# Equus caballus BLMH – Bleomycin hydrolase [A0A9L0SFE8]

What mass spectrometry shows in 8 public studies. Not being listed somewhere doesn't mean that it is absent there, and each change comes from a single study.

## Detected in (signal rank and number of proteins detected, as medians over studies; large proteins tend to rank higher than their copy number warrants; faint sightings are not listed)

myofibroblasts [no. 880 of 3200 (1 study)]
endometrium [no. 750 of 2000 (1 study)]
right atrium [no. 1300 of 3900 (2 studies, 860 to 1700)]
left ventricle [no. 1300 of 3600 (2 studies, 800 to 1800)]
common digital extensor tendon [no. 1400 of 3800 (1 study)]
superficial digital flexor tendon [no. 1500 of 4600 (1 study)]
articular cartilage [no. 1300 of 3000 (1 study)]
deep digital flexor tendon [no. 1500 of 3900 (1 study)]
left atrium [no. 1400 of 3100 (3 studies, 880 to 1500)]
right ventricle [no. 1900 of 4600 (1 study)]

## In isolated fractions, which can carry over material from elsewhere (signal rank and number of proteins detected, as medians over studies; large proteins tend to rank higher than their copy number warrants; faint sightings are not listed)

blood plasma, depleted of abundant proteins [no. 260 of 930 (1 study)]